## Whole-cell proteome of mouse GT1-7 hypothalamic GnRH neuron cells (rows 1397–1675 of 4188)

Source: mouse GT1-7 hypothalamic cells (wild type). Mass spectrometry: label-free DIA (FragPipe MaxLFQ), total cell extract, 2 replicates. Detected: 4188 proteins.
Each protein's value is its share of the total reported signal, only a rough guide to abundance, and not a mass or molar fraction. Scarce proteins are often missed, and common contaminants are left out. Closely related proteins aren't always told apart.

1397. Psmb5, Proteasome subunit beta type-5; 0.011%
1398. Nucb2, Nucleobindin-2; 0.011%
1399. Stx4, Syntaxin-4; 0.011%
1400. Mthfd1, C-1-tetrahydrofolate synthase, cytoplasmic; 0.011%
1401. Ube2k, Ubiquitin-conjugating enzyme E2 K; 0.011%
1402. Coq9, Ubiquinone biosynthesis protein COQ9, mitochondrial; 0.011%
1403. Kdsr, 3-ketodihydrosphingosine reductase; 0.011%
1404. Pals1, Protein PALS1; 0.011%
1405. Dcps, m7GpppX diphosphatase; 0.011%
1406. Mki67, Proliferation marker protein Ki-67; 0.011%
1407. Poldip3, Polymerase delta-interacting protein 3; 0.011%
1408. Mrpl4, Large ribosomal subunit protein uL4m; 0.011%
1409. Pin4, Peptidyl-prolyl cis-trans isomerase NIMA-interacting 4; 0.011%
1410. Tcerg1, Transcription elongation regulator 1; 0.011%
1411. Acad9, Complex I assembly factor ACAD9, mitochondrial; 0.011%
1412. Gmps, GMP synthase [glutamine-hydrolyzing]; 0.011%
1413. Adrm1, Proteasomal ubiquitin receptor ADRM1; 0.011%
1414. Cpt2, Carnitine O-palmitoyltransferase 2, mitochondrial; 0.011%
1415. Atp6v1c1, V-type proton ATPase subunit C 1; 0.011%
1416. Psmd12, 26S proteasome non-ATPase regulatory subunit 12; 0.011%
1417. Srp68, Signal recognition particle subunit SRP68; 0.011%
1418. Vbp1, Prefoldin subunit 3; 0.011%
1419. Nup93, Nuclear pore complex protein Nup93; 0.011%
1420. Mpp1, 55 kDa erythrocyte membrane protein; 0.011%
1421. Dnaja3, DnaJ homolog subfamily A member 3, mitochondrial; 0.011%
1422. Usp14, Ubiquitin carboxyl-terminal hydrolase 14; 0.011%
1423. Mrpl27, Large ribosomal subunit protein bL27m; 0.011%
1424. Ndc1, Nucleoporin NDC1; 0.011%
1425. Rpap1, RNA polymerase II-associated protein 1; 0.011%, seen in 1 of 2
1426. Asph, Aspartyl/asparaginyl beta-hydroxylase; 0.011%
1427. Tmem120a, Transmembrane protein 120A; 0.011%
1428. Brd4, Bromodomain-containing protein 4; 0.011%
1429. Cstf1, Cleavage stimulation factor subunit 1; 0.011%
1430. Luc7l, Putative RNA-binding protein Luc7-like 1; 0.011%
1431. Blvrb, Flavin reductase (NADPH); 0.011%
1432. Ppm1g, Protein phosphatase 1G; 0.011%
1433. Clptm1, Putative lipid scramblase CLPTM1; 0.011%
1434. Afg3l2, Mitochondrial inner membrane m-AAA protease component AFG3L2; 0.011%
1435. Prxl2a, Peroxiredoxin-like 2A; 0.011%
1436. Lyar, Cell growth-regulating nucleolar protein; 0.011%
1437. Dnph1, 5-hydroxymethyl-dUMP N-hydrolase; 0.011%
1438. Ndufa9, NADH dehydrogenase [ubiquinone] 1 alpha subcomplex subunit 9, mitochondrial; 0.011%
1439. Rdh11, Retinol dehydrogenase 11; 0.011%
1440. H2-K1, H-2 class I histocompatibility antigen, K-B alpha chain; 0.011%
1441. Mtap, S-methyl-5'-thioadenosine phosphorylase; 0.011%
1442. Cad, Multifunctional protein CAD; 0.011%
1443. RTRAF, RNA transcription, translation and transport factor protein; 0.011%
1444. Ndufs5, NADH dehydrogenase [ubiquinone] iron-sulfur protein 5; 0.011%
1445. Cops4, COP9 signalosome complex subunit 4; 0.011%
1446. Rad23b, UV excision repair protein RAD23 homolog B; 0.011%
1447. Stxbp1, Syntaxin-binding protein 1; 0.011%
1448. Adam10, Disintegrin and metalloproteinase domain-containing protein 10; 0.011%
1449. Anp32e, Acidic leucine-rich nuclear phosphoprotein 32 family member E; 0.011%
1450. Clpx, ATP-dependent clpX-like chaperone, mitochondrial; 0.011%
1451. Susd2, Sushi domain-containing protein 2; 0.011%
1452. Cask, Peripheral plasma membrane protein CASK; 0.011%
1453. Lars1, Leucine--tRNA ligase, cytoplasmic; 0.011%
1454. Eea1, Early endosome antigen 1; 0.011%
1455. Trrap, Transformation/transcription domain-associated protein; 0.011%
1456. Eif6, Eukaryotic translation initiation factor 6; 0.011%
1457. Pfkm, ATP-dependent 6-phosphofructokinase, muscle type; 0.011%
1458. Tpd52l2, Tumor protein D54; 0.011%
1459. Sntb2, Beta-2-syntrophin; 0.011%
1460. Ndufb7, NADH dehydrogenase [ubiquinone] 1 beta subcomplex subunit 7; 0.011%
1461. Mavs, Mitochondrial antiviral-signaling protein; 0.011%
1462. Prrc2c, Protein PRRC2C; 0.011%
1463. Tmem30a, Cell cycle control protein 50A; 0.011%
1464. Impa1, Inositol monophosphatase 1; 0.011%
1465. Bag6, Large proline-rich protein BAG6; 0.011%
1466. Aldh1l2, Mitochondrial 10-formyltetrahydrofolate dehydrogenase; 0.011%
1467. Prps2, Ribose-phosphate pyrophosphokinase 2; 0.011%
1468. Sf3b6, Splicing factor 3B subunit 6; 0.011%
1469. Endod1, Endonuclease domain-containing 1 protein; 0.011%
1470. U2surp, U2 snRNP-associated SURP motif-containing protein; 0.011%
1471. Vac14, Protein VAC14 homolog; 0.011%
1472. Mrpl46, Large ribosomal subunit protein mL46; 0.011%
1473. Ide, Insulin-degrading enzyme; 0.011%
1474. Adnp, Activity-dependent neuroprotector homeobox protein; 0.011%
1475. Abhd16a, Phosphatidylserine lipase ABHD16A; 0.011%
1476. Plxnb2, Plexin-B2; 0.011%
1477. Fads2, Acyl-CoA 6-desaturase; 0.011%
1478. Ctsz, Cathepsin Z; 0.011%
1479. Clic5, Chloride intracellular channel protein 5; 0.011%, seen in 1 of 2
1480. Sbds, Ribosome maturation protein SBDS; 0.011%
1481. Stt3b, Dolichyl-diphosphooligosaccharide--protein glycosyltransferase subunit STT3B; 0.011%
1482. Kif5b, Kinesin-1 heavy chain; 0.011%
1483. Mtx1, Metaxin-1; 0.011%
1484. Top3b, DNA topoisomerase 3-beta-1; 0.011%, seen in 1 of 2
1485. Rae1, mRNA export factor; 0.011%
1486. Rbm12, RNA-binding protein 12; 0.011%
1487. Lias, Lipoyl synthase, mitochondrial; 0.011%
1488. Rrp9, U3 small nucleolar RNA-interacting protein 2; 0.011%
1489. Hat1, Histone acetyltransferase type B catalytic subunit; 0.011%
1490. Sord, Sorbitol dehydrogenase; 0.011%
1491. Nxf1, Nuclear RNA export factor 1; 0.011%
1492. Ddx1, ATP-dependent RNA helicase DDX1; 0.01%
1493. Tollip, Toll-interacting protein; 0.01%
1494. Psmd8, 26S proteasome non-ATPase regulatory subunit 8; 0.01%
1495. Sardh, Sarcosine dehydrogenase, mitochondrial; 0.01%
1496. Ndufa10, NADH dehydrogenase [ubiquinone] 1 alpha subcomplex subunit 10, mitochondrial; 0.01%
1497. Hacd2, Very-long-chain (3R)-3-hydroxyacyl-CoA dehydratase 2; 0.01%
1498. Strn, Striatin; 0.01%
1499. Otub1, Ubiquitin thioesterase OTUB1; 0.01%
1500. Eci1, Enoyl-CoA delta isomerase 1, mitochondrial; 0.01%
1501. Esd, S-formylglutathione hydrolase; 0.01%
1502. Dimt1, Dimethyladenosine transferase; 0.01%
1503. Isyna1, Inositol-3-phosphate synthase 1; 0.01%
1504. Add1, Alpha-adducin; 0.01%
1505. Gna11, Guanine nucleotide-binding protein subunit alpha-11; 0.01%
1506. Rock2, Rho-associated protein kinase 2; 0.01%
1507. Msh6, DNA mismatch repair protein Msh6; 0.01%
1508. Me1, NADP-dependent malic enzyme; 0.01%
1509. Supt6h, Transcription elongation factor SPT6; 0.01%
1510. Prim1, DNA primase small subunit; 0.01%
1511. Cdk4, Cyclin-dependent kinase 4; 0.01%
1512. Nhp2, H/ACA ribonucleoprotein complex subunit 2; 0.01%
1513. Cand1, Cullin-associated NEDD8-dissociated protein 1; 0.01%
1514. Mccc2, Methylcrotonoyl-CoA carboxylase beta chain, mitochondrial; 0.01%
1515. Pmpcb, Mitochondrial-processing peptidase subunit beta; 0.01%
1516. Arcn1, Coatomer subunit delta; 0.01%
1517. Lsm5, U6 snRNA-associated Sm-like protein LSm5; 0.01%
1518. Sorbs3, Vinexin; 0.01%
1519. Fermt2, Fermitin family homolog 2; 0.01%
1520. Slc38a2, Sodium-coupled neutral amino acid symporter 2; 0.01%
1521. Use1, Vesicle transport protein USE1; 0.01%
1522. Tmem33, Transmembrane protein 33; 0.01%
1523. Gtf2i, General transcription factor II-I; 0.01%
1524. Tmem126a, Transmembrane protein 126A; 0.01%
1525. Raet1e, Retinoic acid early-inducible protein 1-epsilon; 0.01%
1526. Pin1, Peptidyl-prolyl cis-trans isomerase NIMA-interacting 1; 0.01%
1527. Mmgt1, ER membrane protein complex subunit 5; 0.01%
1528. Rnaset2a, Ribonuclease T2-A; 0.01%
1529. Cacybp, Calcyclin-binding protein; 0.01%
1530. Dhrs1, Dehydrogenase/reductase SDR family member 1; 0.01%
1531. Adam9, Disintegrin and metalloproteinase domain-containing protein 9; 0.01%
1532. Itpa, Inosine triphosphate pyrophosphatase; 0.01%
1533. Dnajc19, Mitochondrial import inner membrane translocase subunit TIM14; 0.01%
1534. Slc25a22, Mitochondrial glutamate carrier 1; 0.01%
1535. Grsf1, G-rich sequence factor 1; 0.01%
1536. Chchd6, MICOS complex subunit Mic25; 0.01%
1537. Poldip2, Polymerase delta-interacting protein 2; 0.01%
1538. Chaf1b, Chromatin assembly factor 1 subunit B; 0.01%
1539. Akr1a1, Aldo-keto reductase family 1 member A1; 0.01%
1540. Psmd9, 26S proteasome non-ATPase regulatory subunit 9; 0.01%
1541. Tmem41b, Transmembrane protein 41B; 0.01%, seen in 1 of 2
1542. Ndufb8, NADH dehydrogenase [ubiquinone] 1 beta subcomplex subunit 8, mitochondrial; 0.01%
1543. Selenof, Selenoprotein F; 0.01%
1544. Tyms, Thymidylate synthase; 0.01%
1545. Sil1, Nucleotide exchange factor SIL1; 0.01%
1546. Rbm42, RNA-binding protein 42; 0.01%
1547. Polr2i, DNA-directed RNA polymerase II subunit RPB9; 0.01%
1548. Kdm1a, Lysine-specific histone demethylase 1A; 0.01%
1549. Slc2a1, Solute carrier family 2, facilitated glucose transporter member 1; 0.01%
1550. Trmt112, Multifunctional methyltransferase subunit TRM112-like protein; 0.01%
1551. Nup155, Nuclear pore complex protein Nup155; 0.01%
1552. Fkbp11, Peptidyl-prolyl cis-trans isomerase FKBP11; 0.01%
1553. Slmap, Sarcolemmal membrane-associated protein; 0.0099%
1554. Mtrex, Exosome RNA helicase MTR4; 0.0099%
1555. Luc7l3, Luc7-like protein 3; 0.0099%
1556. Vma12, Vacuolar ATPase assembly protein VMA12; 0.0099%
1557. Lamc1, Laminin subunit gamma-1; 0.0099%
1558. Tspan3, Tetraspanin-3; 0.0099%, seen in 1 of 2
1559. Mta3, Metastasis-associated protein MTA3; 0.0099%
1560. Nup62, Nuclear pore glycoprotein p62; 0.0099%
1561. Psme1, Proteasome activator complex subunit 1; 0.0098%
1562. Mrpl28, Large ribosomal subunit protein bL28m; 0.0098%
1563. Pi4ka, Phosphatidylinositol 4-kinase alpha; 0.0098%
1564. Gart, Trifunctional purine biosynthetic protein adenosine-3; 0.0098%
1565. Ppa2, Inorganic pyrophosphatase 2, mitochondrial; 0.0098%
1566. Ostm1, Osteopetrosis-associated transmembrane protein 1; 0.0098%
1567. Ndufa2, NADH dehydrogenase [ubiquinone] 1 alpha subcomplex subunit 2; 0.0098%
1568. Larp4, La-related protein 4; 0.0098%
1569. Acsl1, Long-chain-fatty-acid--CoA ligase 1; 0.0098%
1570. Lgals3bp, Galectin-3-binding protein; 0.0098%
1571. Bod1l, Biorientation of chromosomes in cell division protein 1-like 1; 0.0098%
1572. Mrpl3, Large ribosomal subunit protein uL3m; 0.0098%
1573. Agfg1, Arf-GAP domain and FG repeat-containing protein 1; 0.0098%
1574. Dhx57, Putative ATP-dependent RNA helicase DHX57; 0.0097%
1575. Polr2b, DNA-directed RNA polymerase II subunit RPB2; 0.0097%
1576. Pofut2, GDP-fucose protein O-fucosyltransferase 2; 0.0097%
1577. Rer1, Protein RER1; 0.0097%
1578. Dctn2, Dynactin subunit 2; 0.0097%
1579. Basp1, Brain acid soluble protein 1; 0.0097%
1580. Alad, Delta-aminolevulinic acid dehydratase; 0.0097%
1581. Lpp, Lipoma-preferred partner homolog; 0.0097%
1582. Samm50, Sorting and assembly machinery component 50 homolog; 0.0097%
1583. Myo1c, Unconventional myosin-Ic; 0.0097%
1584. Gatad2b, Transcriptional repressor p66-beta; 0.0097%
1585. Hsdl2, Hydroxysteroid dehydrogenase-like protein 2; 0.0097%
1586. Scrn1, Secernin-1; 0.0096%
1587. Suclg2, Succinate--CoA ligase [GDP-forming] subunit beta, mitochondrial; 0.0096%
1588. Wdr43, WD repeat-containing protein 43; 0.0096%
1589. Lin7b, Protein lin-7 homolog B; 0.0096%, seen in 1 of 2
1590. Sumf1, Formylglycine-generating enzyme; 0.0096%
1591. Ptpn11, Tyrosine-protein phosphatase non-receptor type 11; 0.0096%
1592. Snx18, Sorting nexin-18; 0.0096%
1593. Eif3j1, Eukaryotic translation initiation factor 3 subunit J-A; 0.0096%
1594. Erap1, Endoplasmic reticulum aminopeptidase 1; 0.0096%
1595. Hagh, Hydroxyacylglutathione hydrolase, mitochondrial; 0.0095%
1596. Gps1, COP9 signalosome complex subunit 1; 0.0095%
1597. Ralb, Ras-related protein Ral-B; 0.0095%
1598. Psme3, Proteasome activator complex subunit 3; 0.0095%
1599. Tbl1x, F-box-like/WD repeat-containing protein TBL1X; 0.0095%
1600. Ndufb3, NADH dehydrogenase [ubiquinone] 1 beta subcomplex subunit 3; 0.0095%
1601. Tmod2, Tropomodulin-2; 0.0095%
1602. Mrps23, Small ribosomal subunit protein mS23; 0.0095%
1603. Stim2, Stromal interaction molecule 2; 0.0095%
1604. Sfxn1, Sideroflexin-1; 0.0095%
1605. Rexo2, Oligoribonuclease, mitochondrial; 0.0095%
1606. Rbm17, Splicing factor 45; 0.0094%
1607. Strn3, Striatin-3; 0.0094%
1608. Sirpa, Tyrosine-protein phosphatase non-receptor type substrate 1; 0.0094%
1609. Ndufs6, NADH dehydrogenase [ubiquinone] iron-sulfur protein 6, mitochondrial; 0.0094%
1610. Mrpl15, Large ribosomal subunit protein uL15m; 0.0094%
1611. Ranbp3, Ran-binding protein 3; 0.0094%
1612. Znf326, DBIRD complex subunit ZNF326; 0.0094%
1613. Abce1, ATP-binding cassette sub-family E member 1; 0.0094%
1614. Ncbp1, Nuclear cap-binding protein subunit 1; 0.0094%
1615. Pkn2, Serine/threonine-protein kinase N2; 0.0094%
1616. Slc12a7, Solute carrier family 12 member 7; 0.0094%
1617. Fam241b, Protein FAM241B; 0.0094%
1618. Zfr, Zinc finger RNA-binding protein; 0.0094%
1619. Tmc5, Transmembrane channel-like protein 5; 0.0094%, seen in 1 of 2
1620. Sdcbp, Syntenin-1; 0.0094%
1621. Adss2, Adenylosuccinate synthetase isozyme 2; 0.0093%
1622. Gnl3, Guanine nucleotide-binding protein-like 3; 0.0093%
1623. Rbm15, RNA-binding protein 15; 0.0093%
1624. Ddx6, Probable ATP-dependent RNA helicase DDX6; 0.0093%
1625. Sf3b4, Splicing factor 3B subunit 4; 0.0093%
1626. Ctnnbl1, Beta-catenin-like protein 1; 0.0093%
1627. Ppie, Peptidyl-prolyl cis-trans isomerase E; 0.0093%
1628. Dad1, Dolichyl-diphosphooligosaccharide--protein glycosyltransferase subunit DAD1; 0.0093%
1629. Capn2, Calpain-2 catalytic subunit; 0.0093%
1630. Znf512, Zinc finger protein 512; 0.0093%
1631. Nipsnap1, Protein NipSnap homolog 1; 0.0093%
1632. Ptpn1, Tyrosine-protein phosphatase non-receptor type 1; 0.0093%
1633. Pigs, GPI-anchor transamidase component PIGS; 0.0092%
1634. Sec13, Protein SEC13 homolog; 0.0092%
1635. Acox1, Peroxisomal acyl-coenzyme A oxidase 1; 0.0092%
1636. Rab3a, Ras-related protein Rab-3A; 0.0092%
1637. Nit2, Omega-amidase NIT2; 0.0092%
1638. Rheb, GTP-binding protein Rheb; 0.0092%
1639. Aimp2, Aminoacyl tRNA synthase complex-interacting multifunctional protein 2; 0.0092%
1640. Atp6v0a1, V-type proton ATPase 116 kDa subunit a 1; 0.0092%
1641. Poglut3, Protein O-glucosyltransferase 3; 0.0092%
1642. Cyfip1, Cytoplasmic FMR1-interacting protein 1; 0.0092%
1643. Nup43, Nucleoporin Nup43; 0.0092%
1644. Ehd4, EH domain-containing protein 4; 0.0092%
1645. Noc4l, Nucleolar complex protein 4 homolog; 0.0092%
1646. Septin5, Septin-5; 0.0092%
1647. Chchd4, Mitochondrial intermembrane space import and assembly protein 40; 0.0092%
1648. Rdx, Radixin; 0.0091%
1649. Utp14a, U3 small nucleolar RNA-associated protein 14 homolog A; 0.0091%
1650. Pip4p1, Type 1 phosphatidylinositol 4,5-bisphosphate 4-phosphatase; 0.0091%
1651. Fam177a1, Protein FAM177A1; 0.0091%
1652. Serpinb1a, Leukocyte elastase inhibitor A; 0.0091%
1653. Hm13, Signal peptide peptidase; 0.0091%
1654. Atox1, Copper transport protein ATOX1; 0.0091%
1655. Camk2d, Calcium/calmodulin-dependent protein kinase type II subunit delta; 0.0091%
1656. Sestd1, SEC14 domain and spectrin repeat-containing protein 1; 0.0091%
1657. Nudc, Nuclear migration protein nudC; 0.0091%
1658. Isca2, Iron-sulfur cluster assembly 2 homolog, mitochondrial; 0.009%
1659. Vma22, Vacuolar ATPase assembly protein VMA22; 0.009%
1660. Eif5, Eukaryotic translation initiation factor 5; 0.009%
1661. Uhrf1, E3 ubiquitin-protein ligase UHRF1; 0.009%
1662. Acp6, Lysophosphatidic acid phosphatase type 6; 0.009%
1663. Nup35, Nucleoporin NUP35; 0.009%
1664. Dap3, Small ribosomal subunit protein mS29; 0.009%
1665. Echdc2, Enoyl-CoA hydratase domain-containing protein 2, mitochondrial; 0.009%
1666. Itpr3, Inositol 1,4,5-trisphosphate-gated calcium channel ITPR3; 0.009%
1667. Tomm34, Mitochondrial import receptor subunit TOM34; 0.009%
1668. Exog, Nuclease EXOG, mitochondrial; 0.0089%
1669. Hibch, 3-hydroxyisobutyryl-CoA hydrolase, mitochondrial; 0.0089%
1670. Parp3, Protein mono-ADP-ribosyltransferase PARP3; 0.0089%
1671. Hmgb3, High mobility group protein B3; 0.0089%
1672. Copz1, Coatomer subunit zeta-1; 0.0089%
1673. Zfpl1, Zinc finger protein-like 1; 0.0089%
1674. Cse1l, Exportin-2; 0.0089%
1675. Ppox, Protoporphyrinogen oxidase; 0.0089%